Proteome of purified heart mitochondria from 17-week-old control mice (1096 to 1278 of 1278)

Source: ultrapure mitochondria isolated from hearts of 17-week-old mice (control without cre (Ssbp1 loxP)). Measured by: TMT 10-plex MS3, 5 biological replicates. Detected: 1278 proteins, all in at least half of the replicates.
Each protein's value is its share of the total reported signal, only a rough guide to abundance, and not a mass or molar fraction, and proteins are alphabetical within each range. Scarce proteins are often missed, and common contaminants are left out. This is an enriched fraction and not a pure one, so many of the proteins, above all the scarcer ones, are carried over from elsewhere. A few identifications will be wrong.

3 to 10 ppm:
symbol,protein_name,annotated_in
Acyp1,Acylphosphatase-1,
Adss1,Adenylosuccinate synthetase isozyme 1,cytoplasm and membrane
Anxa6,Annexin A6,cytoplasm and melanosome
Card19,Caspase recruitment domain-containing protein 19,endoplasmic reticulum and mitochondrion
Cdk5rap1,Mitochondrial tRNA methylthiotransferase CDK5RAP1,mitochondrion
Chchd4,Mitochondrial intermembrane space import and assembly protein 40,mitochondrion
Cma1,Chymase,secreted and cytoplasmic granule
Comtd1,Catechol O-methyltransferase domain-containing protein 1,membrane
Dmac2,Distal membrane-arm assembly complex protein 2,mitochondrion
Eef1g,Elongation factor 1-gamma,
Epb41l2,Erythrocyte membrane protein band 4.1 like 2,
Eprs1,Bifunctional glutamate/proline--tRNA ligase,cytoplasm and cytosol
Flot2,Flotillin-2,cell membrane and membrane
Glyr1,Cytokine-like nuclear factor N-PAC,nucleus and chromosome
Golga3,Golgin subfamily A member 3,cytoplasm and Golgi
Golga5,Golgin subfamily A member 5,Golgi
Golgb1,Golgin B1,
Higd1a,"HIG1 domain family member 1A, mitochondrial",mitochondrion
Ikbip,Inhibitor of nuclear factor kappa-B kinase-interacting protein,endoplasmic reticulum
Jph2,Junctophilin-2,cell membrane and sarcoplasmic reticulum membrane
Lgals3,Galectin-3,cytoplasm and nucleus
Lpl,Lipoprotein lipase,cell membrane and secreted
Maip1,"m-AAA protease-interacting protein 1, mitochondrial",mitochondrion
Map1b/Map1a,Microtubule-associated protein 1B,cytoplasm and cytoskeleton
Mcrip2,MAPK regulated corepressor interacting protein 2,cytoplasm and stress granule
Mrpl54,Large ribosomal subunit protein mL54,mitochondrion
Mtg1,Mitochondrial ribosome-associated GTPase 1,mitochondrion
Mthfd1,"C-1-tetrahydrofolate synthase, cytoplasmic",cytoplasm
Nomo1,BOS complex subunit NOMO1,endoplasmic reticulum
Npepps,Puromycin-sensitive aminopeptidase,cytoplasm and cytosol
Nsun4,5-cytosine rRNA methyltransferase NSUN4,mitochondrion
Nt5dc3,5'-nucleotidase domain-containing protein 3,
Ntpcr,Cancer-related nucleoside-triphosphatase homolog,
Pdia6,Protein disulfide-isomerase A6,endoplasmic reticulum and cell membrane
Pdp2,"[Pyruvate dehydrogenase [acetyl-transferring]]-phosphatase 2, mitochondrial",mitochondrion
Pdss1,All trans-polyprenyl-diphosphate synthase PDSS1,mitochondrion
Pdss2,All trans-polyprenyl-diphosphate synthase PDSS2,mitochondrion
Polrmt,"DNA-directed RNA polymerase, mitochondrial",mitochondrion
Ppt1,Palmitoyl-protein thioesterase 1,lysosome and secreted
Pus1,Pseudouridylate synthase 1 homolog,nucleus and cytoplasm
Pusl1,tRNA pseudouridine synthase-like 1,
Rab9a,Ras-related protein Rab-9A,cell membrane and endoplasmic reticulum
Ralb/Rala,Ras-related protein Ral-B,cell membrane and midbody
Rbpms,RNA-binding protein with multiple splicing,nucleus and cytoplasm
Rpl14,Large ribosomal subunit protein eL14,cytoplasm
Rps11,Small ribosomal subunit protein uS17,cytoplasm and nucleus
RTRAF,"RNA transcription, translation and transport factor protein",nucleus and cytoplasm
Samd9l,Sterile alpha motif domain-containing protein 9-like,early endosome and mitochondrion
Septin9,Septin-9,cytoplasm and cytoskeleton
Slc27a1,Long-chain fatty acid transport protein 1,cell membrane and mitochondrion
Slk,STE20-like serine/threonine-protein kinase,cytoplasm
Snap29,Synaptosomal-associated protein 29,cytoplasm and Golgi
Spart,Spartin,cytoplasm and midbody
Synpo2,Synaptopodin-2,nucleus and cytoplasm
Tefm,"Transcription elongation factor, mitochondrial",mitochondrion
Tfb1m,"Dimethyladenosine transferase 1, mitochondrial",mitochondrion
Tkt,Transketolase,
Tmem223,Transmembrane protein 223,mitochondrion
Tmlhe,"Trimethyllysine dioxygenase, mitochondrial",mitochondrion
Trmt112,Multifunctional methyltransferase subunit TRM112-like protein,nucleus and nucleoplasm
Twnk,Twinkle mtDNA helicase,mitochondrion
Txlnb,Beta-taxilin,
Txndc5,Thioredoxin domain-containing protein 5,endoplasmic reticulum

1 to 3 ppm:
gene_name,protein_name,annotated_in
Anxa1,Annexin A1,nucleus and cytoplasm
Anxa5,Annexin A5,
Apoc3,Apolipoprotein C-III,secreted
Arfgap2,ADP-ribosylation factor GTPase-activating protein 2,cytoplasm and Golgi
Bcap31,B-cell receptor-associated protein 31,endoplasmic reticulum
Ccdc124,Coiled-coil domain-containing protein 124,cytoplasm and cytoskeleton
Ccs,Copper chaperone for superoxide dismutase,cytoplasm
Cct8,T-complex protein 1 subunit theta,cytoplasm and cytoskeleton
Cdc42,Cell division control protein 42 homolog,cell membrane and midbody
Cdv3,Protein CDV3,cytoplasm
Chmp4b,Charged multivesicular body protein 4b,cytoplasm and cytosol
Clint1,Clathrin interactor 1,cytoplasm and perinuclear region
Cnpy2,Protein canopy homolog 2,endoplasmic reticulum
Coa5,Cytochrome c oxidase assembly factor 5,
Col1a1,Collagen alpha-1(I) chain,secreted and extracellular space
Col1a2,Collagen alpha-2(I) chain,secreted and extracellular space
Col6a1,Collagen alpha-1(VI) chain,secreted and extracellular space
Colgalt1,Procollagen galactosyltransferase 1,endoplasmic reticulum
Coq8b,"Atypical kinase COQ8B, mitochondrial",mitochondrion and cytoplasm
Cryab,Alpha-crystallin B chain,cytoplasm and cytosol
Cstb,Cystatin-B,cytoplasm
Dguok,"Deoxyguanosine kinase, mitochondrial",mitochondrion and cytoplasm
Dync1li2,Cytoplasmic dynein 1 light intermediate chain 2,cytoplasm and cytoskeleton
Efhd2,EF-hand domain-containing protein D2,membrane raft
Eif2s3x/Eif2s3y,"Eukaryotic translation initiation factor 2 subunit 3, X-linked",cytoplasm and cytosol
Eif4h,Eukaryotic translation initiation factor 4H,cytoplasm and perinuclear region
Elac2,Zinc phosphodiesterase ELAC protein 2,mitochondrion and nucleus
Esyt1,Extended synaptotagmin-1,endoplasmic reticulum and cell membrane
Fam210b,"Protein FAM210B, mitochondrial",mitochondrion
Fxr1,RNA-binding protein FXR1,cytoplasm and cytoplasmic ribonucleoprotein granule
Fyco1,FYVE and coiled-coil domain-containing protein 1,cytoplasmic vesicle and autophagosome
G3bp1,Ras GTPase-activating protein-binding protein 1,cytoplasm and cytosol
Gcat,"2-amino-3-ketobutyrate coenzyme A ligase, mitochondrial",mitochondrion and nucleus
Glg1,Golgi apparatus protein 1,cell membrane and Golgi
Got1,"Aspartate aminotransferase, cytoplasmic",cytoplasm
Gpsm1,G-protein-signaling modulator 1,cytoplasm and cytosol
Gtpbp10,GTP-binding protein 10,nucleus and nucleolus
Hnrnpa1,Heterogeneous nuclear ribonucleoprotein A1,nucleus and cytoplasm
Hpdl,4-hydroxyphenylpyruvate dioxygenase-like protein,mitochondrion
Hspa1l,Heat shock 70 kDa protein 1-like,
Idi1,Isopentenyl-diphosphate Delta-isomerase 1,peroxisome
Igbp1/Igbp1b,Immunoglobulin-binding protein 1,cytoplasm
Kifc3,Kinesin-like protein KIFC3,cytoplasm and cytoskeleton
Krt19,"Keratin, type I cytoskeletal 19",
Lmnb2,Lamin-B2,nucleus
Lpp,Lipoma-preferred partner homolog,nucleus and cytoplasm
Lrpap1,Alpha-2-macroglobulin receptor-associated protein,rough endoplasmic reticulum lumen and endoplasmic reticulum
Macf1,"Microtubule-actin cross-linking factor 1, isoforms 1/2/3/4",cytoplasm and cytoskeleton
Map2k4,Dual specificity mitogen-activated protein kinase kinase 4,cytoplasm and nucleus
Micu2,"Calcium uptake protein 2, mitochondrial",mitochondrion
Mrpl10,Large ribosomal subunit protein uL10m,mitochondrion
Mtfr1,Mitochondrial fission regulator 1,mitochondrion
Mthfs,5-formyltetrahydrofolate cyclo-ligase,cytoplasm
Mtnap1,Mitochondrial nucleoid-associated protein 1,mitochondrion
Nceh1,Neutral cholesterol ester hydrolase 1,cell membrane and microsome
Nme6,Nucleoside diphosphate kinase 6,
Nol3,Nucleolar protein 3,cytoplasm and mitochondrion
Obscn,Obscurin,cytoplasm and myofibril
Pcbp2,Poly(rC)-binding protein 2,nucleus and cytoplasm
Pdk3,"[Pyruvate dehydrogenase (acetyl-transferring)] kinase isozyme 3, mitochondrial",mitochondrion
Pecam1,Platelet endothelial cell adhesion molecule,cell membrane and membrane raft
Pkp2,Plakophilin-2,nucleus and cell junction
Polg,DNA polymerase subunit gamma-1,mitochondrion
Prelid3b,PRELI domain containing protein 3B,
Prkar1a,cAMP-dependent protein kinase type I-alpha regulatory subunit,cell membrane
Prph,Peripherin,cytoplasm and cytoskeleton
Prxl2a,Peroxiredoxin-like 2A,cytoplasm and secreted
Psma1,Proteasome subunit alpha type-1,cytoplasm and nucleus
Psmc3,26S proteasome regulatory subunit 6A,cytoplasm and nucleus
Purb,Transcriptional regulator protein Pur-beta,nucleus
Q6PIU9,Uncharacterized protein FLJ45252 homolog,
Rab12,Ras-related protein Rab-12,recycling endosome membrane and lysosome
Rab8b,Ras-related protein Rab-8B,cell membrane and cytoplasmic vesicle
Rars1,"Arginine--tRNA ligase, cytoplasmic",cytoplasm and cytosol
Rbm3,RNA-binding protein 3,nucleus and cytoplasm
Rmdn3,Regulator of microtubule dynamics protein 3,mitochondrion and cytoplasm
Romo1,Reactive oxygen species modulator 1,mitochondrion
Rpl35,Large ribosomal subunit protein uL29,cytoplasm
Rps17,Small ribosomal subunit protein eS17,cytoplasm and nucleus
Rtn4,Reticulon-4,endoplasmic reticulum and cell membrane
Septin11,Septin-11,cytoplasm and cytoskeleton
Serbp1,SERPINE1 mRNA-binding protein 1,cytoplasm and nucleus
Sirt2,NAD-dependent protein deacetylase sirtuin-2,nucleus and cytoplasm
Sirt4,"NAD-dependent protein lipoamidase sirtuin-4, mitochondrial",mitochondrion
Slc25a19,Mitochondrial thiamine pyrophosphate carrier,mitochondrion
Snx2,Sorting nexin-2,early endosome membrane and cell projection
St13,Hsc70-interacting protein,cytoplasm
Syncrip,Heterogeneous nuclear ribonucleoprotein Q,nucleus and nucleoplasm
Tom1,Target of Myb1 membrane trafficking protein,cytoplasm and endosome membrane
Tomm34,Mitochondrial import receptor subunit TOM34,cytoplasm and mitochondrion
Top3a,DNA topoisomerase 3-alpha,mitochondrion
Trak2,"Trafficking protein, kinesin binding 2",
Ung,Uracil-DNA glycosylase,mitochondrion and nucleus
Wfs1,Wolframin,endoplasmic reticulum and cytoplasmic vesicle

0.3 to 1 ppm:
gene,name,annotated_in
Ablim1,Actin-binding LIM protein 1,cytoplasm and cytoskeleton
Actn4,Alpha-actinin-4,nucleus and cytoplasm
Anxa7,Annexin A7,
Bin2,Bridging integrator 2,cytoplasm and cell projection
Btf3,Transcription factor BTF3,cytoplasm and nucleus
Coa8,Cytochrome c oxidase assembly factor 8,mitochondrion
Ctsc,Dipeptidyl peptidase 1,lysosome
Cyp27a1,"Sterol 26-hydroxylase, mitochondrial",mitochondrion
Dtd1,D-aminoacyl-tRNA deacylase 1,nucleus and cytoplasm
Dync1i2,Cytoplasmic dynein 1 intermediate chain 2,cytoplasm and cytoskeleton
Dync1li1,Cytoplasmic dynein 1 light intermediate chain 1,cytoplasm and chromosome
Emc2,ER membrane protein complex subunit 2,endoplasmic reticulum
Kpnb1,Importin subunit beta-1,cytoplasm and nucleus
Lman1,Protein ERGIC-53,endoplasmic reticulum and Golgi
Mtg2,Gtpbp5 protein,
Nmt1,Glycylpeptide N-tetradecanoyltransferase 1,cytoplasm and cytosol
Pcyt1a,Choline-phosphate cytidylyltransferase A,cytoplasm and cytosol
Pdlim1,PDZ and LIM domain protein 1,cytoplasm and cytoskeleton
Rcn3,Reticulocalbin-3,endoplasmic reticulum
Rpn2,Dolichyl-diphosphooligosaccharide--protein glycosyltransferase subunit 2,endoplasmic reticulum
Rps9,Small ribosomal subunit protein uS4,cytoplasm and nucleus
Sfpq,"Splicing factor, proline- and glutamine-rich",nucleus and cytoplasm
Slc25a34,Solute carrier family 25 member 34,mitochondrion
Speg,Striated muscle-specific serine/threonine-protein kinase,nucleus
Ubap2l,Ubiquitin-associated protein 2-like,nucleus and chromosome

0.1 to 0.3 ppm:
gene,description,annotated_in
Nudt19,Acyl-coenzyme A diphosphatase NUDT19,peroxisome